ACBP1 (Acyl-CoA-binding domain-containing protein 1) in Arabidopsis thaliana

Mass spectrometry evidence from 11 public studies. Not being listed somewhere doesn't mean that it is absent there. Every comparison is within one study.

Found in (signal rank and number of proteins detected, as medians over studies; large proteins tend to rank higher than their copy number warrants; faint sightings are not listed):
seed — #2100 of 7800 (1 study)
dry seed — #1500 of 2800 (1 study)
mature pollen — #2200 of 3700 (1 study)
cultured cells — #2300 of 3500 (1 study)
cell suspension culture — #3000 of 4800 (1 study)
whole plant — #5100 of 8400 (2 studies, 4300 to 5900)

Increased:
phosphite vs phosphate-starved [Arabidopsis thaliana suspension cell cultures]: 1.6× (n=4)
150 mM NaCl for 2 days vs untreated, in Col-0 [seedlings of Arabidopsis thaliana Col-0]: 1.9× (n=3)
carbon starvation vs control with carbon, in atg5 knockout [Arabidopsis thaliana plants]: 1.6× (n=4)

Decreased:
imbibed (48 h) vs freshly harvested seeds, polysomal fraction [seeds of Arabidopsis thaliana accession Col-0]: 3.9× (n=3)

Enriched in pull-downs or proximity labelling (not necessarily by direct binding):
CASP1-TurboID vs cytosolic TurboID [streptavidin pull-downs from roots of Arabidopsis thaliana seedlings fed biotin]: 44× (n=3)
CASP1-TurboID vs plasma membrane TurboID (SYP122) [streptavidin pull-downs from roots of Arabidopsis thaliana seedlings fed biotin]: quantified only in CASP1-TurboID (n=3)
PNET1-TurboID pull-down vs wild type [streptavidin pull-downs of biotinylated proteins from 4-day-old Arabidopsis thaliana seedlings]: quantified only in PNET1-TurboID (n=2)